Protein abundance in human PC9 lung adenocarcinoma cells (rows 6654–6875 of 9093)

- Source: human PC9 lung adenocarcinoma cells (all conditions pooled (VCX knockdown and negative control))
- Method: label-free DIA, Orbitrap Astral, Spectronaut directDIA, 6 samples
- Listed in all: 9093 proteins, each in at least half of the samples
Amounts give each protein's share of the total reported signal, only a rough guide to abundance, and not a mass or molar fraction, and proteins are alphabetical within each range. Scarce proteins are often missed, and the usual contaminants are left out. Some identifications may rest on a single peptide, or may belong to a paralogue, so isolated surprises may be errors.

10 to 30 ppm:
- 10092597 – mucolipin-1
- 10190706 – dual specificity protein kinase CLK4
- 11037061 – uncharacterized protein C21orf59
- 11386175 – protein phosphatase 1 regulatory subunit 11
- 114520607 – E3 ubiquitin-protein ligase NEDD4 isoform 2
- 115392148 – mitotic-spindle organizing protein 1
- 115511057 – uncharacterized protein CXorf23
- 116256458 – uncharacterized protein C12orf45
- 116256464 – uncharacterized protein KIAA1211-like
- 119709822 – zinc finger protein castor homolog 1 isoform b
- 126116596 – abnormal spindle-like microcephaly-associated protein isoform 1
- 13112048 – fibroblast growth factor receptor 3 isoform 2 precursor
- 13376848 – BTB/POZ domain-containing protein 1 isoform 1
- 134133265 – FYVE, RhoGEF and PH domain-containing protein 3
- 148762969 – histone-lysine N-methyltransferase MLL2
- 148839339 – nexilin isoform 1
- 151301175 – alpha/beta hydrolase domain-containing protein 17C
- 153082722 – intercellular adhesion molecule 2 precursor
- 15451902 – mitogen-activated protein kinase kinase kinase kinase 3 isoform 1
- 155029539 – CST complex subunit CTC1
- 156231355 – nuclear receptor-binding factor 2
- 15718763 – GTPase KRas isoform a precursor
- 157779137 – dymeclin
- 170650615 – protoporphyrinogen oxidase
- 171184421 – thioredoxin-interacting protein
- 189491739 – nuclear receptor subfamily 2 group C member 1 isoform a
- 194394143 – hepatocyte nuclear factor 3-beta isoform 1
- 206725452 – leukocyte receptor cluster member 9
- 209969692 – UPF0693 protein C10orf32
- 21245106 – lipase member H precursor
- 21361334 – cystathionine gamma-lyase isoform 1
- 21361449 – solute carrier family 2, facilitated glucose transporter member 8 isoform 1
- 21361458 – rho guanine nucleotide exchange factor 17
- 21361576 – nucleolar protein of 40 kDa
- 21361884 – ras-related protein Rab-2B isoform 1
- 222352149 – probable ATP-dependent RNA helicase DDX43
- 225690604 – alpha-synuclein isoform NACP140
- 226442779 – lysine-specific demethylase 3A
- 22749323 – mixed lineage kinase domain-like protein isoform 1
- 239049447 – NADP-dependent malic enzyme, mitochondrial
- 240849359 – serine/threonine-protein phosphatase 2A 56 kDa regulatory subunit gamma isoform isoform f
- 24586663 – DCC-interacting protein 13-beta isoform 1
- 256574805 – uncharacterized protein C6orf132
- 25777707 – DNA-directed RNA polymerase I subunit RPA12
- 260099625 – serine/threonine-protein kinase 35
- 269847776 – Abelson tyrosine-protein kinase 2 isoform f
- 27886566 – mucosa-associated lymphoid tissue lymphoma translocation protein 1 isoform b
- 283945558 – ubiquitin-associated protein 1 isoform 2
- 297206752 – meiosis arrest female protein 1 isoform 2
- 300797344 – uncharacterized protein LOC402160
- 315434255 – BCL2L2-PABPN1 protein
- 323668300 – selenocysteine lyase
- 343403794 – NEDD8 ultimate buster 1 isoform 1
- 34452730 – polyadenylate-binding protein-interacting protein 1 isoform 3
- 38045906 – von Hippel-Lindau disease tumor suppressor isoform 2
- 384229035 – interleukin-4 receptor subunit alpha isoform a precursor
- 388596709 – sorting nexin-17 isoform 4
- 39725942 – twinkle protein, mitochondrial isoform A
- 39930541 – uncharacterized protein C9orf142
- 39995089 – parathyroid hormone-related protein isoform 2 preproprotein
- 40018633 – isopentenyl-diphosphate Delta-isomerase 1
- 40548322 – rho GTPase-activating protein 27 isoform a
- 40795665 – ubiquitin carboxyl-terminal hydrolase 4 isoform a
- 42822880 – metallo-beta-lactamase domain-containing protein 2
- 4507373 – tubulin-specific chaperone C
- 46409316 – probable palmitoyltransferase ZDHHC24
- 4826962 – ras-related C3 botulinum toxin substrate 3
- 485836935 – probable inactive protein kinase-like protein SgK196
- 511772977 – G patch domain-containing protein 11 isoform 1
- 5174673 – semaphorin-3A precursor
- 5453652 – follistatin isoform FST317 precursor
- 55743124 – ligand-dependent nuclear receptor-interacting factor 1 isoform 1
- 55770830 – E3 SUMO-protein ligase CBX4
- 56790897 – LMBR1 domain-containing protein 2
- 57242774 – UPF0378 protein KIAA0100 precursor
- 57863275 – vacuolar protein sorting-associated protein 8 homolog isoform b
- 5803003 – protein diaphanous homolog 2 isoform 156
- 58761504 – HAUS augmin-like complex subunit 8 isoform a
- 62422577 – neurobeachin isoform 1
- 62821776 – uncharacterized protein KIAA1467
- 6857820 – phosphatidylinositol 5-phosphate 4-kinase type-2 alpha
- 7657671 – nucleolar transcription factor 1 isoform a
- 7661708 – feline leukemia virus subgroup C receptor-related protein 1
- 7662046 – histone-lysine N-methyltransferase MLL4
- 7669526 – pro-neuregulin-1, membrane-bound isoform isoform HRG-alpha
- 7706712 – NAD-dependent protein deacetylase sirtuin-7
- 8922528 – kelch-like protein 11 precursor
- 90669511 – quinone oxidoreductase-like protein 1
- 94721263 – myotubularin-related protein 12

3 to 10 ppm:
- 10835079 – gap junction beta-5 protein
- 109698601 – battenin
- 109809737 – general transcription factor IIH subunit 2-like protein
- 109948310 – small integral membrane protein 8
- 110225358 – tetratricopeptide repeat protein 7A
- 110611246 – xylosyltransferase 2
- 11141889 – protein salvador homolog 1
- 112363092 – RING1 and YY1-binding protein
- 11276069 – dystrobrevin beta isoform 1
- 11545835 – testis-specific Y-encoded-like protein 2
- 116174746 – sentrin-specific protease 7 isoform 1
- 116517315 – protein O-mannosyl-transferase 1 isoform c
- 116734691 – signal peptide peptidase-like 2B isoform 3 precursor
- 116734694 – probable RNA-binding protein 23 isoform 2
- 11761624 – suppressor of tumorigenicity 7 protein isoform a
- 117938270 – myotubularin-related protein 14 isoform 2
- 119120892 – putative monooxygenase p33MONOX isoform a
- 11967981 – ras-related protein Rab-17
- 119943096 – dnaJ homolog subfamily C member 14
- 12056463 – factor VIII intron 22 protein
- 126131099 – probable E3 ubiquitin-protein ligase HERC1
- 13129138 – target of rapamycin complex 2 subunit MAPKAP1 isoform 2
- 13236557 – transmembrane protein 243
- 134142348 – myotubularin-related protein 6
- 13786129 – ras-related protein Rab-33B
- 13994253 – Golgi reassembly-stacking protein 1
- 14042960 – sodium bicarbonate transporter-like protein 11 isoform 2
- 144953898 – ranBP-type and C3HC4-type zinc finger-containing protein 1 isoform 2
- 148277000 – trafficking protein particle complex subunit 13 isoform 2
- 14916461 – probable RNA-binding protein 18
- 149408144 – TOX high mobility group box family member 2 isoform a
- 153792074 – proline-rich protein 12
- 156151420 – putative hexokinase HKDC1
- 156671217 – epsin-2 isoform a
- 157388941 – uncharacterized protein C9orf40
- 169790956 – methionine synthase reductase isoform 2
- 170932550 – flt3-interacting zinc finger protein 1
- 182508169 – neuropilin-1 isoform a precursor
- 18643383 – inositol-trisphosphate 3-kinase C
- 18677731 – MOB kinase activator 3A
- 188219559 – protein phosphatase 1 regulatory subunit 15B
- 190358526 – uncharacterized protein C17orf59
- 193083155 – inositol polyphosphate 1-phosphatase
- 196049382 – cyclin-related protein FAM58A isoform 1
- 197927282 – protein FAM204A
- 19924133 – DNA repair protein RAD51 homolog 1 isoform 1
- 209969838 – transportin-2 isoform 1
- 21040241 – protein crumbs homolog 3 isoform a precursor
- 211904182 – DDB1- and CUL4-associated factor 8-like protein 2
- 21687212 – UV radiation resistance-associated gene protein
- 21735569 – claspin isoform 1
- 22095349 – WD and tetratricopeptide repeats protein 1 isoform b
- 223555919 – vacuolar protein sorting-associated protein 37A isoform 1
- 224028284 – E3 ubiquitin-protein ligase MSL2 isoform 2
- 224451124 – neurobeachin-like protein 1
- 226246554 – coiled-coil domain-containing protein 168
- 226371716 – poly
- 23943872 – stromal membrane-associated protein 2 isoform 1
- 24431975 – uncharacterized protein C10orf12
- 24475861 – 14 kDa phosphohistidine phosphatase isoform 3
- 255683361 – F-box/LRR-repeat protein 17
- 256225838 – E3 ubiquitin-protein ligase RNF187
- 256818742 – GPN-loop GTPase 3 isoform 1
- 25777596 – diacylglycerol kinase delta isoform 1
- 269784678 – tRNA (uracil(54)-C(5))-methyltransferase homolog isoform b
- 270265835 – cullin-7 isoform 1
- 281427224 – PAB-dependent poly(A)-specific ribonuclease subunit 3
- 29150261 – gamma-interferon-inducible lysosomal thiol reductase preproprotein
- 300795584 – echinoderm microtubule-associated protein-like 2 isoform 1
- 301171588 – histone-lysine N-methyltransferase SUV39H2 isoform 1
- 302058278 – DNA-directed RNA polymerase III subunit RPC10
- 303304971 – probable peptide chain release factor C12orf65, mitochondrial
- 303324553 – grainyhead-like protein 3 homolog isoform 3
- 30387611 – cyclin-dependent kinase 19
- 31542498 – m7GpppN-mRNA hydrolase isoform 1
- 31542943 – solute carrier family 35 member F2
- 319996655 – c-myc promoter-binding protein-1 isoform MBP-1
- 323714265 – vitamin D3 receptor isoform VDRB1
- 325053668 – ankyrin-3 isoform 4
- 343790878 – dehydrodolichyl diphosphate synthase isoform 3
- 34577079 – retinoblastoma-like protein 1 isoform a
- 34878787 – E3 ubiquitin-protein ligase RNF25
- 37202123 – NMDA receptor-regulated protein 2 isoform a
- 38261973 – adiponectin receptor protein 2
- 38348215 – embigin precursor
- 38504673 – serpin B8 isoform a
- 391224461 – pre-mRNA-processing factor 40 homolog B
- 40217825 – SLIT and NTRK-like protein 6 precursor
- 40538772 – putative protein arginine N-methyltransferase 10
- 410171430 – B-cell CLL/lymphoma 9 protein-like
- 41327779 – ATP-dependent RNA helicase DDX55
- 41349458 – PR domain zinc finger protein 10 isoform 1
- 41393579 – PDZ domain-containing protein GIPC2
- 4504847 – potassium channel subfamily K member 1
- 4507937 – DNA repair protein complementing XP-A cells
- 46519154 – ankyrin repeat and KH domain-containing protein 1 isoform 3
- 47519490 – reticulon-4 isoform D
- 48255966 – UTP--glucose-1-phosphate uridylyltransferase isoform a
- 4885219 – protein C-ets-1 isoform 2
- 4885583 – rho-associated protein kinase 1
- 48928029 – trafficking protein particle complex subunit 10
- 5031561 – cell surface A33 antigen precursor
- 513126877 – carboxypeptidase B2 isoform 2 preproprotein
- 52630425 – cytoplasmic protein NCK2 isoform A
- 52851437 – transmembrane protein 62
- 5453557 – E3 ubiquitin-protein ligase ARIH2
- 5454038 – synaptonemal complex protein SC65 precursor
- 55749726 – kelch-like protein 42
- 56682974 – palmitoyltransferase ZDHHC9
- 5730124 – zinc finger protein 217
- 59889555 – beta-catenin-interacting protein 1
- 62548860 – matrilin-2 isoform a precursor
- 62899035 – N-acetyltransferase ESCO2
- 64368880 – zinc finger and SCAN domain-containing protein 25
- 66932918 – tyrosine-protein kinase Mer precursor
- 71143156 – UPF0669 protein C6orf120 precursor
- 71274109 – NF-kappa-B inhibitor epsilon
- 73695473 – probable E3 ubiquitin-protein ligase Roquin
- 73858561 – proline/serine-rich coiled-coil protein 1 isoform a
- 75812974 – archaemetzincin-2 isoform 1
- 78486540 – DDB1- and CUL4-associated factor 15
- 81295809 – pericentrin
- 8659559 – transmembrane protein 50B
- 87116668 – protein KIAA0317
- 88759339 – microtubule-associated protein 9
- 88759346 – GATA zinc finger domain-containing protein 1
- 8922313 – G patch domain-containing protein 2
- 8923106 – zinc finger CCHC domain-containing protein 10
- 8923179 – F-box/LRR-repeat protein 12
- 89353287 – death effector domain-containing protein
- 9257213 – folate receptor alpha precursor
- 98991776 – protection of telomeres protein 1 isoform 1
- 9966761 – rab proteins geranylgeranyltransferase component A 1 isoform a